== Proteins co-purifying with the CEP70 coiled-coil fragment (aa 75-326) from human HEK293T cells, compared with a RAF1 control ==

CEP70 is a centrosomal protein with two coiled-coil domains followed by a C-terminal tetratricopeptide repeat (TPR) region, and it has been proposed as a partner of ALMS1, the protein mutated in Alström syndrome. HEK293T cells were transiently transfected with a Strep-Flag-tagged fragment of CEP70 covering only its coiled-coil region. Anti-Flag pull-downs were compared with pull-downs of Strep-Flag-tagged RAF1, an unrelated kinase used to mark non-specific binders.

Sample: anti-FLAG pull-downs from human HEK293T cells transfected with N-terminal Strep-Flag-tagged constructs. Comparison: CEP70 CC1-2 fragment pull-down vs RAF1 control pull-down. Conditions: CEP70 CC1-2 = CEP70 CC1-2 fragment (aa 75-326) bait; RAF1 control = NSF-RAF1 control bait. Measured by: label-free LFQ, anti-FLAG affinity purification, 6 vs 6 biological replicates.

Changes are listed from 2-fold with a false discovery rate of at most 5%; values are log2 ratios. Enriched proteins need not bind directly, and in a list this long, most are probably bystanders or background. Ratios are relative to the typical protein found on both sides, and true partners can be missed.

Of 2009 proteins tested, 291 were enriched.

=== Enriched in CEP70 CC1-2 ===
symbol	accession	protein	log2 ratio	replicates agreeing
CEP70	Q8NHQ1	Centrosomal protein of 70 kDa	+9.9	6/6
DCAF1	Q9Y4B6	DDB1- and CUL4-associated factor 1	+8.5	6/6
RBM34	P42696	RNA-binding protein 34	+7.1	6/6
PUM3	Q15397	Pumilio homolog 3	+7.1	6/6
CTR9	Q6PD62	RNA polymerase-associated protein CTR9 homolog	+6.9	6/6
PAK1IP1	Q9NWT1	p21-activated protein kinase-interacting protein 1	+6.6	6/6
NAT10	Q9H0A0	RNA cytidine acetyltransferase	+6.4	6/6
CHLSN	Q9BRJ6	Protein cholesin	+6.4	6/6
AFG2B	Q9BVQ7	ATPase family gene 2 protein homolog B	+6.2	6/6
RRP15	Q9Y3B9	RRP15-like protein	+6.1	6/6
HERC1	Q15751	Probable E3 ubiquitin-protein ligase HERC1	+6.0	6/6
KNOP1	Q1ED39	Lysine-rich nucleolar protein 1	+6.0	6/6
RPF2	Q9H7B2	Ribosome production factor 2 homolog	+5.8	6/6
DDX27	Q96GQ7	Probable ATP-dependent RNA helicase DDX27	+5.7	6/6
RBM28	Q9NW13	RNA-binding protein 28	+5.7	6/6
FTSJ3	Q8IY81	pre-rRNA 2'-O-ribose RNA methyltransferase FTSJ3	+5.6	6/6
NVL	O15381	Nuclear valosin-containing protein-like	+5.6	6/6
EBNA1BP2	Q99848	Probable rRNA-processing protein EBP2	+5.6	6/6
NOP2	P46087	28S rRNA (cytosine(4447)-C(5))-methyltransferase	+5.5	6/6
CEBPZ	Q03701	CCAAT/enhancer-binding protein zeta	+5.4	6/6
EXOSC10	Q01780	Exosome complex component 10	+5.3	6/6
RPL7L1	Q6DKI1	Ribosomal protein uL30-like	+5.3	6/6
DDX47	Q9H0S4	Probable ATP-dependent RNA helicase DDX47	+5.1	6/6
PES1	O00541	Pescadillo homolog	+5.0	6/6
RSL1D1	O76021	Ribosomal L1 domain-containing protein 1	+5.0	6/6
BOP1	Q14137	Ribosome biogenesis protein BOP1	+5.0	6/6
AFG2A	Q8NB90	ATPase family gene 2 protein homolog A	+4.6	6/6
DDX24	Q9GZR7	ATP-dependent RNA helicase DDX24	+4.6	6/6
WDR12	Q9GZL7	Ribosome biogenesis protein WDR12	+4.5	6/6
BRIX1	Q8TDN6	Ribosome biogenesis protein BRX1 homolog	+4.5	6/6
TRMT1L	Q7Z2T5	tRNA (guanine(27)-N(2))-dimethyltransferase	+4.4	6/6
COIL	P38432	Coilin	+4.4	6/6
LEO1	Q8WVC0	RNA polymerase-associated protein LEO1	+4.4	6/6
UTP18	Q9Y5J1	U3 small nucleolar RNA-associated protein 18 homolog	+4.4	6/6
DDX18	Q9NVP1	ATP-dependent RNA helicase DDX18	+4.2	6/6
PWP1	Q13610	Periodic tryptophan protein 1 homolog	+4.1	6/6
WDR3	Q9UNX4	WD repeat-containing protein 3	+4.0	6/6
RRP1B	Q14684	Ribosomal RNA processing protein 1 homolog B	+4.0	6/6
POLRMT	O00411	DNA-directed RNA polymerase, mitochondrial	+3.9	6/6
DDX56	Q9NY93	Probable ATP-dependent RNA helicase DDX56	+3.9	6/6
EXOSC3	Q9NQT5	Exosome complex component RRP40	+3.7	6/6
ELOA	Q14241	Elongin-A	+3.6	6/6
GNL3	Q9BVP2	Guanine nucleotide-binding protein-like 3	+3.6	6/6
GNL2	Q13823	Nucleolar GTP-binding protein 2	+3.6	6/6
RPL35A	P18077	Large ribosomal subunit protein eL33	+3.6	6/6
PAF1	Q8N7H5	RNA polymerase II-associated factor 1 homolog	+3.5	6/6
NOP56	O00567	Nucleolar protein 56	+3.5	6/6
RPL37A	P61513	Large ribosomal subunit protein eL43	+3.4	6/6
RSBN1L	Q6PCB5	Lysine-specific demethylase RSBN1L	+3.4	6/6
C8orf33	Q9H7E9	UPF0488 protein C8orf33	+3.3	6/6
MYBBP1A	Q9BQG0	Myb-binding protein 1A	+3.3	6/6
H1-10	Q92522	Histone H1.10	+3.2	6/6
EXOSC5	Q9NQT4	Exosome complex component RRP46	+3.2	6/6
NCL	P19338	Nucleolin	+3.2	6/6
RPL30	P62888	Large ribosomal subunit protein eL30	+3.1	6/6
BMS1	Q14692	Ribosome biogenesis protein BMS1 homolog	+3.1	6/6
EXOSC7	Q15024	Exosome complex component RRP42	+3.1	6/6
RPL28	P46779	Large ribosomal subunit protein eL28	+3.1	6/6
NOP58	Q9Y2X3	Nucleolar protein 58	+3.1	6/6
EXOSC9	Q06265	Exosome complex component RRP45	+3.1	6/6
DHX57	Q6P158	Putative ATP-dependent RNA helicase DHX57	+3.1	6/6
RPL36	Q9Y3U8	Large ribosomal subunit protein eL36	+3.1	6/6
RPL13A	P40429	Large ribosomal subunit protein uL13	+3.1	6/6
AQR	O60306	RNA helicase aquarius	+3.1	6/6
EXOSC4	Q9NPD3	Exosome complex component RRP41	+3.0	6/6
EXOSC2	Q13868	Exosome complex component RRP4	+3.0	6/6
RPL7	P18124	Large ribosomal subunit protein uL30	+2.9	6/6
DIMT1	Q9UNQ2	Dimethyladenosine transferase	+2.9	6/6
GTPBP4	Q9BZE4	GTP-binding protein 4	+2.9	6/6
RPL4	P36578	Large ribosomal subunit protein uL4	+2.8	6/6
RPL5	P46777	Large ribosomal subunit protein uL18	+2.8	6/6
RPL3	P39023	Large ribosomal subunit protein uL3	+2.8	6/6
CMSS1	Q9BQ75	Protein CMSS1	+2.8	6/6
DKC1	O60832	H/ACA ribonucleoprotein complex subunit DKC1	+2.8	6/6
RPL32	P62910	Large ribosomal subunit protein eL32	+2.8	6/6
RPL14	P50914	Large ribosomal subunit protein eL14	+2.8	6/6
RPL10A	P62906	Large ribosomal subunit protein uL1	+2.7	6/6
RPL6	Q02878	Large ribosomal subunit protein eL6	+2.7	6/6
EXOSC6	Q5RKV6	Exosome complex component MTR3	+2.7	6/6
RPL13	P26373	Large ribosomal subunit protein eL13	+2.7	6/6
RPL9	P32969	Large ribosomal subunit protein uL6	+2.7	6/6
DHX37	Q8IY37	Probable ATP-dependent RNA helicase DHX37	+2.7	6/6
LYAR	Q9NX58	Cell growth-regulating nucleolar protein	+2.7	6/6
RPL18	Q07020	Large ribosomal subunit protein eL18	+2.7	6/6
RPL15	P61313	Large ribosomal subunit protein eL15	+2.6	6/6
RPL18A	Q02543	Large ribosomal subunit protein eL20	+2.6	6/6
GRWD1	Q9BQ67	Glutamate-rich WD repeat-containing protein 1	+2.6	6/6
FBL	P22087	rRNA 2'-O-methyltransferase fibrillarin	+2.6	6/6
RPL26	P61254	Large ribosomal subunit protein uL24	+2.6	6/6
GAR1	Q9NY12	H/ACA ribonucleoprotein complex subunit 1	+2.6	6/6
RPL27	P61353	Large ribosomal subunit protein eL27	+2.6	6/6
TOP1	P11387	DNA topoisomerase 1	+2.6	6/6
RPL34	P49207	Large ribosomal subunit protein eL34	+2.6	6/6
RPLP0/RPLP0P6	P05388	Large ribosomal subunit protein uL10	+2.6	6/6
TBL3	Q12788	Transducin beta-like protein 3	+2.6	6/6
RPL7A	P62424	Large ribosomal subunit protein eL8	+2.6	6/6
UBTF	P17480	Nucleolar transcription factor 1	+2.6	6/6
CUL5	Q93034	Cullin-5	+2.6	5/5
PLRG1	O43660	Pleiotropic regulator 1	+2.5	6/6
RCL1	Q9Y2P8	RNA 3'-terminal phosphate cyclase-like protein	+2.5	6/6
RPL8	P62917	Large ribosomal subunit protein uL2	+2.5	6/6
ZNF629	Q9UEG4	Zinc finger protein 629	+2.5	6/6
RPL19	P84098	Large ribosomal subunit protein eL19	+2.4	6/6
RPL31	P62899	Large ribosomal subunit protein eL31	+2.4	6/6
PRKRA	O75569	Interferon-inducible double-stranded RNA-dependent protein kinase activator A	+2.4	6/6
TMEM94	Q12767	Transmembrane protein 94	+2.4	5/5
MRTO4	Q9UKD2	mRNA turnover protein 4 homolog	+2.4	6/6
RPL17	P18621	Large ribosomal subunit protein uL22	+2.4	6/6
DDX54	Q8TDD1	ATP-dependent RNA helicase DDX54	+2.3	6/6
RPL27A	P46776	Large ribosomal subunit protein uL15	+2.3	6/6
NPM1	P06748	Nucleophosmin	+2.3	6/6
RPL21	P46778	Large ribosomal subunit protein eL21	+2.3	6/6
HNRNPM	P52272	Heterogeneous nuclear ribonucleoprotein M	+2.3	6/6
H1-4	P10412	Histone H1.4	+2.3	6/6
RPL10	P27635	Large ribosomal subunit protein uL16	+2.3	6/6
EXOSC1	Q9Y3B2	Exosome complex component CSL4	+2.3	6/6
RPL12	P30050	Large ribosomal subunit protein uL11	+2.3	6/6
H1-2	P16403	Histone H1.2	+2.2	6/6
DDX21	Q9NR30	Nucleolar RNA helicase 2	+2.2	6/6
POP1	Q99575	Ribonucleases P/MRP protein subunit POP1	+2.2	6/6
RPL23A	P62750	Large ribosomal subunit protein uL23	+2.2	6/6
RPL11	P62913	Large ribosomal subunit protein uL5	+2.2	6/6
STAU1	O95793	Double-stranded RNA-binding protein Staufen homolog 1	+2.2	6/6
SRSF5	Q13243	Serine/arginine-rich splicing factor 5	+2.2	6/6
RPLP2	P05387	Large ribosomal subunit protein P2	+2.2	6/6
DHX30	Q7L2E3	ATP-dependent RNA helicase DHX30	+2.2	6/6
RPL22	P35268	Large ribosomal subunit protein eL22	+2.1	6/6
FAM98A	Q8NCA5	Protein FAM98A	+2.1	6/6
BYSL	Q13895	Bystin	+2.1	6/6
YTHDC2	Q9H6S0	3'-5' RNA helicase YTHDC2	+2.1	6/6
H2BC5/H2BC13/H2BC14/…	P58876	Histone H2B type 1-D	+2.1	6/6
DDX55	Q8NHQ9	ATP-dependent RNA helicase DDX55	+2.1	6/6
RPL29	P47914	Large ribosomal subunit protein eL29	+2.1	5/6
RPP30	P78346	Ribonuclease P protein subunit p30	+2.0	6/6
NHP2	Q9NX24	H/ACA ribonucleoprotein complex subunit 2	+2.0	6/6
TRMT6	Q9UJA5	tRNA (adenine(58)-N(1))-methyltransferase non-catalytic subunit TRM6	+2.0	6/6
TEX10	Q9NXF1	Testis-expressed protein 10	+2.0	5/5
RFC1	P35251	Replication factor C subunit 1	+2.0	6/6
SRP14	P37108	Signal recognition particle 14 kDa protein	+2.0	6/6
ZC3HAV1	Q7Z2W4	Zinc finger CCCH-type antiviral protein 1	+2.0	6/6
MRM3	Q9HC36	rRNA methyltransferase 3, mitochondrial	+1.9	6/6
MTREX	P42285	Exosome RNA helicase MTR4	+1.9	6/6
EXOSC8	Q96B26	Exosome complex component RRP43	+1.9	6/6
METTL17	Q9H7H0	Ribosome assembly protein METTL17, mitochondrial	+1.9	6/6
TBL2	Q9Y4P3	Transducin beta-like protein 2	+1.8	6/6
RPL35	P42766	Large ribosomal subunit protein uL29	+1.8	6/6
RPL24	P83731	Large ribosomal subunit protein eL24	+1.8	6/6
ILF3	Q12906	Interleukin enhancer-binding factor 3	+1.8	6/6
RRP12	Q5JTH9	RRP12-like protein	+1.7	6/6
SRP9	P49458	Signal recognition particle 9 kDa protein	+1.7	6/6
RBBP6	Q7Z6E9	E3 ubiquitin-protein ligase RBBP6	+1.7	4/4
SNU13	P55769	NHP2-like protein 1	+1.7	6/6
STEEP1	Q9H5V9	STING ER exit protein	+1.7	4/4
ILF2	Q12905	Interleukin enhancer-binding factor 2	+1.7	6/6
UPF3B	Q9BZI7	Regulator of nonsense transcripts 3B	+1.7	6/6
TCOF1	Q13428	Treacle protein	+1.6	6/6
GRSF1	Q12849	G-rich sequence factor 1	+1.6	6/6
MKI67	P46013	Proliferation marker protein Ki-67	+1.6	6/6
ZNHIT6	Q9NWK9	Box C/D snoRNA protein 1	+1.6	6/6
MRPS34	P82930	Small ribosomal subunit protein mS34	+1.5	6/6
UTP14A	Q9BVJ6	U3 small nucleolar RNA-associated protein 14 homolog A	+1.5	6/6
CDC73	Q6P1J9	Parafibromin	+1.5	6/6
MOV10	Q9HCE1	Helicase MOV-10	+1.5	6/6
SART3	Q15020	Spliceosome associated factor 3, U4/U6 recycling protein	+1.5	6/6
SKIC8	Q9GZS3	Superkiller complex protein 8	+1.5	6/6
NPM3	O75607	Nucleoplasmin-3	+1.5	6/6
TFAM	Q00059	Transcription factor A, mitochondrial	+1.5	6/6
MRPS17	Q9Y2R5	Small ribosomal subunit protein uS17m	+1.5	6/6
DDB1	Q16531	DNA damage-binding protein 1	+1.5	6/6
CDC5L	Q99459	Cell division cycle 5-like protein	+1.5	6/6
GTPBP10	A4D1E9	GTP-binding protein 10	+1.4	6/6
EIF6	P56537	Eukaryotic translation initiation factor 6	+1.4	6/6
PRP4K	Q13523	Serine/threonine-protein kinase PRP4 homolog	+1.4	6/6
CHD1	O14646	Chromodomain-helicase-DNA-binding protein 1	+1.4	6/6
TSR1	Q2NL82	Pre-rRNA-processing protein TSR1 homolog	+1.4	6/6
WDR5	P61964	WD repeat-containing protein 5	+1.4	6/6
RPS9	P46781	Small ribosomal subunit protein uS4	+1.4	6/6
MRPS6	P82932	Small ribosomal subunit protein bS6m	+1.4	4/4
LTV1	Q96GA3	Protein LTV1 homolog	+1.4	6/6
HNRNPAB	Q99729	Heterogeneous nuclear ribonucleoprotein A/B	+1.3	6/6
LARP7	Q4G0J3	La-related protein 7	+1.3	6/6
IGF2BP1	Q9NZI8	Insulin-like growth factor 2 mRNA-binding protein 1	+1.3	6/6
SRPK1	Q96SB4	SRSF protein kinase 1	+1.3	6/6
DHX9	Q08211	ATP-dependent RNA helicase A	+1.3	6/6
MRPS27	Q92552	Small ribosomal subunit protein mS27	+1.3	6/6
MTDH	Q86UE4	Protein LYRIC	+1.3	6/6
BCAS2	O75934	Pre-mRNA-splicing factor SPF27	+1.2	6/6
HNRNPA1/HNRNPA1L2	P09651	Heterogeneous nuclear ribonucleoprotein A1	+1.2	6/6
NDUFA12	Q9UI09	NADH dehydrogenase [ubiquinone] 1 alpha subcomplex subunit 12	+1.2	3/3
MRPS22	P82650	Small ribosomal subunit protein mS22	+1.2	6/6
MMTAG2	Q9BU76	Multiple myeloma tumor-associated protein 2	+1.2	6/6
HNRNPA0	Q13151	Heterogeneous nuclear ribonucleoprotein A0	+1.2	6/6
PLOD2	O00469	Procollagen-lysine,2-oxoglutarate 5-dioxygenase 2	+1.2	6/6
H2AC20/H2AC18	Q16777	Histone H2A type 2-C	+1.2	6/6
PRRC2B	Q5JSZ5	Protein PRRC2B	+1.2	6/6
RPS6	P62753	Small ribosomal subunit protein eS6	+1.2	6/6
PRPF19	Q9UMS4	Pre-mRNA-processing factor 19	+1.2	6/6
RTCB	Q9Y3I0	RNA-splicing ligase RtcB homolog	+1.1	6/6
RPLP1	P05386	Large ribosomal subunit protein P1	+1.1	5/6
SRSF9	Q13242	Serine/arginine-rich splicing factor 9	+1.1	6/6
PRPF3	O43395	U4/U6 small nuclear ribonucleoprotein Prp3	+1.1	6/6
DDX23	Q9BUQ8	Probable ATP-dependent RNA helicase DDX23	+1.1	6/6
RPS26/RPS26P11	P62854	Small ribosomal subunit protein eS26	+1.1	6/6
H4C1	P62805	Histone H4	+1.1	6/6
RPS23	P62266	Small ribosomal subunit protein uS12	+1.1	6/6
CMAS	Q8NFW8	N-acylneuraminate cytidylyltransferase	+1.1	6/6
SRSF6	Q13247	Serine/arginine-rich splicing factor 6	+1.1	6/6
SRSF1	Q07955	Serine/arginine-rich splicing factor 1	+1.1	6/6
C11orf98	E9PRG8	Uncharacterized protein C11orf98	+1.1	6/6
RPS4X	P62701	Small ribosomal subunit protein eS4, X isoform	+1.1	6/6
RBM3	P98179	RNA-binding protein 3	+1.0	5/5
MGST3	O14880	Glutathione S-transferase 3, mitochondrial	+1.0	2/2
PHF6	Q8IWS0	PHD finger protein 6	+1.0	6/6
RPS25	P62851	Small ribosomal subunit protein eS25	+1.0	6/6
DNAJC9	Q8WXX5	DnaJ homolog subfamily C member 9	+1.0	6/6
RTRAF	Q9Y224	RNA transcription, translation and transport factor protein	+1.0	6/6

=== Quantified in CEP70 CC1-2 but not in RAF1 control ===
gene	protein id	name	replicates detected
NKTR	P30414	NK-tumor recognition protein	6/6
NOC3L	Q8WTT2	Nucleolar complex protein 3 homolog	6/6
PPAN	Q9NQ55	Suppressor of SWI4 1 homolog	6/6
SDAD1	Q9NVU7	Protein SDA1 homolog	6/6
MPHOSPH10	O00566	U3 small nucleolar ribonucleoprotein protein MPP10	6/6
SURF6	O75683	Surfeit locus protein 6	6/6
NOLC1	Q14978	Nucleolar and coiled-body phosphoprotein 1	6/6
MPHOSPH6	Q99547	M-phase phosphoprotein 6	6/6
ZNF141/ZNF85/ZNF681/…	Q15928	Zinc finger protein 141	6/6
PWP2	Q15269	Periodic tryptophan protein 2 homolog	6/6
IMP4	Q96G21	U3 small nucleolar ribonucleoprotein protein IMP4	6/6
RRS1	Q15050	Ribosome biogenesis regulatory protein homolog	6/6
RPF1	Q9H9Y2	Ribosome production factor 1	6/6
NOL12	Q9UGY1	Nucleolar protein 12	6/6
KRI1	Q8N9T8	Protein KRI1 homolog	6/6
GPATCH4	Q5T3I0	G patch domain-containing protein 4	6/6
ZNF768	Q9H5H4	Zinc finger protein 768	6/6
DDX52	Q9Y2R4	Probable ATP-dependent RNA helicase DDX52	6/6
ZNF668	Q96K58	Zinc finger protein 668	6/6
ZBTB11	O95625	Zinc finger and BTB domain-containing protein 11	6/6
CCDC59	Q9P031	Thyroid transcription factor 1-associated protein 26	6/6
TFB1M	Q8WVM0	Dimethyladenosine transferase 1, mitochondrial	6/6
RPP38	P78345	Ribonuclease P protein subunit p38	5/6
ISG20L2	Q9H9L3	Interferon-stimulated 20 kDa exonuclease-like 2	6/6
AATF	Q9NY61	Protein AATF	6/6
SPOUT1	Q5T280	28S rRNA (uridine-N(3))-methyltransferase	6/6
CCDC137	Q6PK04	Coiled-coil domain-containing protein 137	6/6
MYEF2	Q9P2K5	Myelin expression factor 2	6/6
NOP14	P78316	Nucleolar protein 14	6/6
DDA1	Q9BW61	DET1- and DDB1-associated protein 1	6/6
IMP3	Q9NV31	U3 small nucleolar ribonucleoprotein protein IMP3	6/6
ZNF48	Q96MX3	Zinc finger protein 48	6/6
NOL10	Q9BSC4	Nucleolar protein 10	6/6
TOE1	Q96GM8	Target of EGR1 protein 1	6/6
CCDC86	Q9H6F5	Coiled-coil domain-containing protein 86	6/6
HP1BP3	Q5SSJ5	Heterochromatin protein 1-binding protein 3	6/6
WDR46	O15213	WD repeat-containing protein 46	5/6
REXO4	Q9GZR2	RNA exonuclease 4	5/6
MRPS25	P82663	Small ribosomal subunit protein mS25	6/6
COX7A2	P14406	Cytochrome c oxidase subunit 7A2, mitochondrial	5/6
ZFP62	Q8NB50	Zinc finger protein 62 homolog	6/6
ZNF346	Q9UL40	Zinc finger protein 346	6/6
THAP11	Q96EK4	THAP domain-containing protein 11	6/6
ZC3H8	Q8N5P1	Zinc finger CCCH domain-containing protein 8	6/6
CFAP20	Q9Y6A4	Cilia- and flagella-associated protein 20	5/6
NOP10	Q9NPE3	H/ACA ribonucleoprotein complex subunit 3	6/6
DEK	P35659	Protein DEK	6/6
RPP40	O75818	Ribonuclease P protein subunit p40	6/6
IWS1	Q96ST2	Protein IWS1 homolog	6/6
NUP42	O15504	Nucleoporin NUP42	6/6
DDX50	Q9BQ39	ATP-dependent RNA helicase DDX50	5/6
KBTBD6/KBTBD7	Q86V97	Kelch repeat and BTB domain-containing protein 6	6/6
TRIM26	Q12899	Tripartite motif-containing protein 26	6/6
MAP7D1	Q3KQU3	MAP7 domain-containing protein 1	6/6
GEMIN2	O14893	Gem-associated protein 2	5/6
ESF1	Q9H501	ESF1 homolog	6/6
ZNF326	Q5BKZ1	DBIRD complex subunit ZNF326	6/6
DGCR8	Q8WYQ5	Microprocessor complex subunit DGCR8	5/6
THAP12	O43422	52 kDa repressor of the inhibitor of the protein kinase	5/6
SPATS2	Q86XZ4	Spermatogenesis-associated serine-rich protein 2	5/6
NGDN	Q8NEJ9	Neuroguidin	6/6
SPATS2L	Q9NUQ6	SPATS2-like protein	5/6
ZNF770	Q6IQ21	Zinc finger protein 770	5/6
UBE2D1/UBE2D2/UBE2D3	P51668	Ubiquitin-conjugating enzyme E2 D1	5/6
ZNF622	Q969S3	Cytoplasmic 60S subunit biogenesis factor ZNF622	5/6
ZNF771	Q7L3S4	Zinc finger protein 771	6/6
RSBN1	Q5VWQ0	Lysine-specific demethylase 9	6/6
ARHGEF2	Q92974	Rho guanine nucleotide exchange factor 2	6/6
SENP3	Q9H4L4	Sentrin-specific protease 3	5/6
NELFB	Q8WX92	Negative elongation factor B	5/6
GCLM	P48507	Glutamate--cysteine ligase regulatory subunit	5/6
SYF2	O95926	Pre-mRNA-splicing factor SYF2	5/6
NXF1	Q9UBU9	Nuclear RNA export factor 1	5/6
NCBP2	P52298	Nuclear cap-binding protein subunit 2	5/6
CTCF	P49711	Transcriptional repressor CTCF	6/6

Apart from the CEP70 bait itself, the enriched proteins are dominated by nucleolar ribosome-biogenesis factors, including the PES1-BOP1-WDR12 complex, NOP2, RRP15, EBNA1BP2, several DEAD-box helicases and exosome subunits, together with the CRL4 substrate receptor DCAF1. This nucleolar signature was largely not seen with full-length CEP70 in the same experiment, so it may reflect surfaces that are exposed only on the isolated fragment rather than interactions of the native protein.